rapJ Response regulator aspartate phosphatase J in Bacillus subtilis

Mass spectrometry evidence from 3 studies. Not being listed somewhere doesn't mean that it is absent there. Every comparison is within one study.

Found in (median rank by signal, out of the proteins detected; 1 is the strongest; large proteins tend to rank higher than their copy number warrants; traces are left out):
- cultured cells  #1300 of 2200 (1 study)
- pellicle biofilm  #1600 of 2500 (1 study)

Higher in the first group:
- 3% ethanol (60 min) vs untreated [Bacillus subtilis PY79 wild-type cells]: 2.1x (n=3)
- 3% ethanol (60 min) vs untreated, in stressosome deletion strain [Bacillus subtilis PY79 cells with clean deletion of rsbRA-rsbS and all other stressosome components]: 3x (n=3)
- 3% ethanol (60 min) vs untreated, in rsbRA/rsbS stop-codon strain [Bacillus subtilis PY79 cells with stop codons in rsbRA and rsbS and deletion of other stressosome components]: 1.7x (n=3)